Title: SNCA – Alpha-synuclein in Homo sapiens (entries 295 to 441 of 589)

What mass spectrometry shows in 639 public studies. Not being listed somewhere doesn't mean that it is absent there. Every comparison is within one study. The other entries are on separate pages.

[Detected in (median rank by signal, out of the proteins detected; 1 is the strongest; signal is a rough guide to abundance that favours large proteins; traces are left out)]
22Rv1 cells	#2700 of 5000 (2 studies, 2500 to 2800)
KCNR cells	#3500 of 8700 (1 study)
T-ALL cells	#3300 of 7500 (1 study)
femoral artery	#2300 of 3600 (1 study)
SQ20B cells	#2200 of 3200 (1 study)
Ewing sarcoma cells	#3300 of 7300 (1 study)
adrenal gland	#3200 of 6900 (2 studies, 2700 to 3800)
placenta barrier model	#3300 of 7000 (1 study)
MCF10A cells	#3400 of 7300 (4 studies, 3000 to 4100)
liver sinusoidal endothelial cells	#3300 of 6800 (1 study)
ovarian tumor	#3500 of 7700 (2 studies, 2600 to 4400)
SK-N-BE(2)-C cells	#2800 of 4700 (1 study)
H9 embryonic stem cells	#2700 of 4600 (1 study)
HEK293 Flp-In cells	#3800 of 8400 (1 study)
HFFF-TERT fibroblasts (Homo sapiens with Human betaherpesvirus 5)	#3600 of 7800 (1 study)
colon mucosa	#2800 of 4600 (2 studies, 2500 to 3200)
renal proximal tubular epithelial cells	#3400 of 6400 (1 study)
pancreatic islets	#3100 of 5200 (2 studies, 1700 to 4400)
colorectal tumor	#4200 of 10000 (1 study)
HPNE cells	#3000 of 4900 (1 study)
K562 cells	#3700 of 7300 (5 studies, 3300 to 4700)
NCI-H23 cells	#3400 of 6100 (2 studies, 2500 to 4300)
fibroblasts (Homo sapiens with human cytomegalovirus)	#3600 of 6600 (1 study)
MAST109 cells	#4100 of 8700 (1 study)
renal proximal tubular epithelial cells (Homo sapiens with BK polyomavirus)	#3500 of 6400 (1 study)
Flp-In 293 cells	#4000 of 7700 (1 study)
Flp-In T-REx 293 cells	#4200 of 8300 (1 study)
A375 cells	#3600 of 6200 (7 studies, 2100 to 4600)
liver metastasis	#3800 of 7000 (1 study)
NCI-H2030 cells	#3200 of 5000 (1 study)
NCI-H1568 cells	#3900 of 7200 (1 study)
neural progenitor cells	#4000 of 7300 (3 studies, 1400 to 4700)
MRC-5 cells (Homo sapiens with Simian adenovirus Y25 with Severe acute respiratory syndrome coronavirus 2)	#3700 of 5900 (1 study)
MRC-5 cells	#3700 of 5900 (1 study)
CD4+CCR6+ T cells	#3400 of 5000 (1 study)
Ewing sarcoma xenograft tumors (Homo sapiens with Mus musculus)	#3600 of 5600 (1 study)
A549 cells	#3900 of 6400 (4 studies, 2900 to 4200)
HFFF-TERT fibroblasts (Homo sapiens with Vaccinia virus)	#3700 of 5800 (1 study)
1BR3-hTERT cells	#4200 of 7400 (1 study)
DKFZ-BT66 cells	#3800 of 5700 (1 study)
TT cells	#4500 of 8100 (1 study)
HFFF-TERT fibroblasts	#4000 of 6400 (2 studies, 3400 to 4700)
skin organoid epidermis	#4300 of 7100 (1 study)
A673 cells	#4100 of 6300 (1 study)
colon cancer cells	#4000 of 6100 (1 study)
kidney tubulointerstitium	#4300 of 6800 (1 study)
HFFF-TERT fibroblasts (Homo sapiens with human cytomegalovirus)	#4400 of 7300 (1 study)
U-87 MG cells	#4500 of 7400 (1 study)
COR-L24 cells	#4900 of 8500 (1 study)
iPSC-derived neural cells	#4900 of 8300 (1 study)
Huh7 cells (Homo sapiens with Severe acute respiratory syndrome coronavirus 2)	#4700 of 7600 (1 study)
induced pluripotent stem cells	#4800 of 7900 (7 studies, 3000 to 5200)
Huh7 cells	#4700 of 7600 (1 study)
BJ-5ta cells	#4400 of 6400 (1 study)
foreskin fibroblasts	#4700 of 7200 (1 study)
KBM-7 cells	#4900 of 7500 (1 study)
dermal fibroblasts	#4900 of 7500 (2 studies, 4100 to 5700)
osteosarcoma cells	#4800 of 7100 (1 study)
HFFF2 cells	#4700 of 6700 (1 study)
PANC-1 cells	#5400 of 7800 (1 study)
lentoid bodies	#5800 of 8700 (1 study)
cultured cancer cells	#5700 of 8300 (1 study)
prostate cancer cells	#6500 of 9600 (1 study)
LS180 cells	#7600 of 11000 (1 study)

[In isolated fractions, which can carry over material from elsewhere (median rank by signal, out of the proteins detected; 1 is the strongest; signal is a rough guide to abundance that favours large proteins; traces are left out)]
brain, sarkosyl-insoluble fraction	#2 of 2500 (1 study)
hippocampus, lysis buffer extract	#36 of 4300 (1 study)
brain, total lysate	#21 of 1100 (1 study)
blood serum, peptide fraction	#13 of 140 (1 study)
hippocampus, RIPA buffer extract	#80 of 4200 (1 study)
Brodmann area 39 cortex, sarkosyl-insoluble fraction	#46 of 1200 (1 study)
hippocampus, extracellular vesicles	#42 of 870 (1 study)
prefrontal cortex, extracellular vesicles	#45 of 820 (1 study)
cerebral cortex, synaptosomes	#53 of 840 (1 study)
caudate nucleus, extracellular vesicles	#59 of 840 (1 study)
iPSC-derived motor neurons, synaptosomes	#120 of 3300 (1 study)
frontal cortex, aggregate-depleted supernatant	#110 of 1500 (1 study)
frontal cortex, high-speed pellet	#99 of 1100 (1 study)
substantia nigra, neuromelanin granules	#150 of 1800 (1 study)
frontal cortex, sarkosyl-insoluble fraction	#180 of 2100 (1 study)
blood, depleted of abundant proteins	#130 of 1100 (1 study)
white matter, extracellular vesicles	#260 of 3500 (1 study)
UL3 cells, acid-soluble proteins	#100 of 340 (1 study)
angular gyrus, sarkosyl-insoluble fraction	#510 of 7500 (1 study)
blood plasma, extracellular vesicles	#230 of 1500 (3 studies, 75 to 420)
hemodialysis filter membrane eluate, eluate	#210 of 1000 (1 study)
iPSC-derived astrocytes, culture medium	#360 of 3100 (1 study)
cerebral cortex, sarkosyl-insoluble fraction	#280 of 1800 (1 study)
cerebral cortex, synaptoneurosomes	#480 of 5400 (1 study)
blood plasma, depleted of abundant proteins	#230 of 1100 (7 studies, 110 to 830)
brain, extracellular matrix	#270 of 1200 (1 study)
red blood cells, membranes	#280 of 1100 (1 study)
umbilical vein endothelial cells, mitochondria (Homo sapiens with Acinetobacter baumannii)	#460 of 2600 (1 study)
aorta, anion exchange early peak	#340 of 1200 (1 study)
angular gyrus, Sarkosyl-soluble fraction	#620 of 4000 (1 study)
spinal cord, synaptoneurosomes	#900 of 5500 (1 study)
brain white matter, myelin	#870 of 4600 (1 study)
fetal cortex cerebroids, soluble ECM fraction	#690 of 2800 (1 study)
HBEC34-KT cells, culture medium	#960 of 5000 (1 study)
retina, lysis buffer extract	#910 of 4400 (1 study)
retina, RIPA buffer extract	#940 of 4600 (1 study)
neuroblastoma xenograft, plasma membrane	#950 of 4400 (1 study)
cerebral cortex, microvessels	#1600 of 6100 (1 study)
HEK293F cells, cytoplasm	#1600 of 5700 (1 study)

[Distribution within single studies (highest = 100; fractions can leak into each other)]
skin cancer cell lines 100, pleura cancer cell lines 35, bone cancer cell lines 27, autonomic ganglia cancer cell lines 25, down to stomach cancer cell lines 4
MDA-MB-157 cells 100, HCC38 cells 72, HCC1143 cells 69, CAL-51 cells 22, down to T47D cells 10
HCC1599 cells 100, BT-549 cells 68, HCC2157 cells 16, SUM185PE cells 14, down to HCC1937 cells 10
embryoid bodies 100, induced pluripotent stem cells 36, foreskin fibroblasts 19
embryoid bodies 100, embryonic stem cells 37, foreskin fibroblasts 20
embryonic stem cells 100, embryoid bodies 39, foreskin fibroblasts 29
HEL92.1.7 cells 100, OCI-AML2 cells 96, SET-2 cells 54, RS4;11 cells 37, down to EOL-1 cells 1
SK-MEL-1 cells 100, SK-MEL-3 cells 83, G-361 cells 44, SH-4 cells 30, down to RPMI-7951 cells 3
DND-41 cells 100, SEM cells 89, Kasumi-2 cells 75, COG-LL-402h cells 53, down to COG-LL-394h cells 3
KYSE-270 cells 100, SU.86.86 cells 80, TT cells 24, COR-L24 cells 24
HUVEC 100, iPSC-derived endothelial cells 21, induced pluripotent stem cells 2
HEK293T cells 100, CAL-33 cells 79, SK-N-AS cells 41
white adipose tissue 100, stromal vascular fraction 65, adipocytes 2
RPE1 cells 100, HEK293T cells 92, U2OS cells 45, HCT116 cells 6
HLE cells 100, HLF cells 93, PH5CH hepatocytes 18, SNU-387 cells 13, down to SNU-182 cells 10
SK-MEL-2 cells 100, SK-MEL-147 cells 16, LPS141 cells 14, K562 cells 2
HLE cells 100, HLF cells 93, PH5CH cells 18, SNU-387 cells 13, down to SNU-182 cells 10
A2780 cells 100, KURAMOCHI cells 34, ES-2 cells 12, CaOV3 cells 10, down to OVSAHO cells 7
K562 cells 100, MOLM-16 cells 59, NOMO-1 cells 3

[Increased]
human A375 melanoma cells; gemcitabine plus JNK-IN-8 vs gemcitabine alone: 1.6-fold (n=3)
human A431 epidermoid carcinoma cells; gefitinib (48 h) vs untreated, both with control siRNA: 2.7-fold (n=3)
human ASC/TERT1 adipose-derived mesenchymal stem cells carrying an empty vector; osteogenic induction for 14 days vs growth medium (day 0), mock control cells: 2.7-fold (n=3)
human ASC/TERT1 adipose-derived mesenchymal stem cells carrying a control shRNA vector; osteogenic induction for 14 days vs growth medium (day 0), control shRNA cells: 2.5-fold (n=3)
chromatin fraction of human BLaER1 cells; 6 h after induction vs uninduced, both DMSO vehicle: 2.9-fold (n=3)
chromatin fraction of human BLaER1 cells; 24 h after induction vs uninduced, both DMSO vehicle: 6.2-fold (n=3)
large extracellular vesicles isolated from blood plasma of healthy adults; 7 days storage vs immediate processing, citrate tube: 28-fold (n=3)
engineered cardiac microtissues from human embryonic stem cell-derived cardiomyocytes and fibroblasts; hESC-macrophage engraftment vs no macrophages, day 3: 1.9-fold (n=7)
human pluripotent stem cell-derived cardiac organoids; directed maturation protocol vs serum-free protocol: 1.8-fold (n=4)
human cerebral organoids derived from stem cells; day 70 vs day 0 of differentiation: 1.7-fold (n=4)
human cerebral organoids derived from stem cells; day 120 vs day 0 of differentiation: 1.7-fold (n=4)
cerebrospinal fluid from human donors; 0.1% blood spike-in vs no blood: 12-fold (n=4)
cerebrospinal fluid from human donors; 1% blood spike-in vs no blood: 210-fold (n=4)
cerebrospinal fluid from human patients; subarachnoid hemorrhage vs control: 1.8-fold (n=4)
primary human intrahepatic cholangiocytes grown in culture; 1 µM Compound X (18 h) vs DMSO vehicle: 2.1-fold (n=3)
primary human intrahepatic cholangiocytes grown in culture; 3 µM Compound X (18 h) vs DMSO vehicle: 2.3-fold (n=3)
cortical neurons differentiated from human induced pluripotent stem cells vs neural progenitor cells differentiated from human induced pluripotent stem cells; neurons vs neural progenitor cells: quantified only in Neurons (n=6)
10-week cortical organoids differentiated from human induced pluripotent stem cells vs human induced pluripotent stem cells (UCLiOO017-A-1 line); cortical organoids (IDMA medium) vs undifferentiated iPSCs: 40-fold (n=3)
10-week cortical organoids differentiated from human induced pluripotent stem cells vs human induced pluripotent stem cells (UCLiOO017-A-1 line); cortical organoids (BrainPhys medium) vs undifferentiated iPSCs: 11-fold (n=3)
stably transduced human cultured cells; PIM3 overexpression vs empty vector control: 4.8-fold (n=3)
normal human dermal fibroblasts cultured in vitro; conversion into adipocyte-like cells vs non-converted fibroblasts: 6.3-fold (n=6)
human neural stem cells differentiated in culture for 14 days vs human neural stem cells in culture; 14 days of differentiation (PBS) vs undifferentiated: 2.1-fold (n=3)
human neocortex-derived neuroepithelial stem cell cultures; 30 days of differentiation vs undifferentiated stem cells: 3.2-fold (n=3)
human neocortex-derived neuroepithelial stem cell cultures; 60 days of differentiation vs undifferentiated stem cells: 2.1-fold (n=3)
human neocortex-derived neuroepithelial stem cell cultures; 90 days of differentiation vs undifferentiated stem cells: 2.2-fold (n=3)